== PC O-38:7 ==

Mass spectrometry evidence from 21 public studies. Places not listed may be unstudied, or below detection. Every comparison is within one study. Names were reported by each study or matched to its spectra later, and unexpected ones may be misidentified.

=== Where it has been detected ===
  liver (Mus musculus) [4 studies]
  skeletal muscle (Mus musculus) [2 studies]
  lung (Mus musculus) [2 studies]
  skeletal muscle (Danio rerio) [1 study]
  blood plasma (Homo sapiens) [1 study]
  HCT116 cells (Homo sapiens) [1 study]
  brain organoids (Homo sapiens) [1 study]
  blood serum (Homo sapiens) [1 study]
  MIA PaCa-2 cells (Homo sapiens) [1 study]
  brown adipose tissue (Mus musculus) [1 study]
  eye (Mus musculus) [1 study]
  kidney (Mus musculus) [1 study]
  small intestine (Mus musculus) [1 study]
  testis (Mus musculus) [1 study]
  epididymal adipose tissue (Mus musculus) [1 study]
  cerebral cortex (Mus musculus) [1 study]
  heart (Mus musculus) [1 study]
  lung (Mus musculus with Mycobacterium tuberculosis) [1 study]
  blood plasma (Mus musculus) [1 study]
  mPDAC1 cells (Mus musculus) [1 study]
  pancreatic tumor cancer cells (Mus musculus) [1 study]
  pancreatic cancer cells (Mus musculus) [1 study]
  feces (Mus musculus) [1 study]
  brain (Mus musculus) [1 study]
  blood serum (Rattus norvegicus) [1 study]
  blood plasma (Rattus norvegicus) [1 study]
  hippocampus (Rattus norvegicus) [1 study]
  gastrocnemius muscle (Rattus norvegicus) [1 study]
  heart (Rattus norvegicus) [1 study]
  kidney (Rattus norvegicus) [1 study]
  lung (Rattus norvegicus) [1 study]

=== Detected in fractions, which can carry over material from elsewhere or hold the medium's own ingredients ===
  skeletal muscle, mitochondria (Mus musculus) [1 study]

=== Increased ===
  SCD inhibitor CAY10566 vs vehicle, both on low oleic acid diet — blood plasma of B16F10 melanoma-bearing C57BL/6 mice — 2× (n=6)
  outer layer of 3D spheroid vs 2D monolayer — human HCT 116 colon carcinoma cells — 1.7× (n=4)
  alpha-eleostearic acid (50 uM, 24 h) vs vehicle, in RPMI — mouse pancreatic ductal adenocarcinoma mPDAC1 cells cultured in RPMI — 16× (n=3)
  alpha-eleostearic acid (50 uM, 24 h) vs vehicle, in TIFM — mouse pancreatic ductal adenocarcinoma mPDAC1 cells cultured in tumor interstitial fluid medium (TIFM) — 16× (n=3)
  alpha-eleostearic acid (50 uM, 24 h) vs vehicle, in TIFM plus arginine — mouse pancreatic ductal adenocarcinoma mPDAC1 cells cultured in TIFM supplemented with arginine (1.149 mM) — 13× (n=3)
  tung oil-BSA vs fatty acid-free BSA, cells in RPMI — mouse mPDAC1 pancreatic cancer cells cultured in RPMI — 5.8× (n=3)
  tung oil-BSA vs fatty acid-free BSA, cells in TIFM — mouse mPDAC1 pancreatic cancer cells cultured in TIFM (tumor interstitial fluid medium) — 5.8× (n=3)
  aged (112 weeks) vs young (8 weeks) — femoral muscle of male C57BL/6J mice — 1.7× (n=5)

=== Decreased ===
  R92W-TnT mutant vs control — hearts of mice — 2× (n=8)
  lipid-depleted vs lipid-replete serum, in RPMI — KrasG12D; Trp53-null mouse pancreatic ductal adenocarcinoma cells (mPDAC1) cultured in RPMI-1640 — 2× (n=3)
  lipid-depleted vs lipid-replete serum, in TIFM — KrasG12D; Trp53-null mouse pancreatic ductal adenocarcinoma cells (mPDAC1) cultured in TIFM — 3.1× (n=3)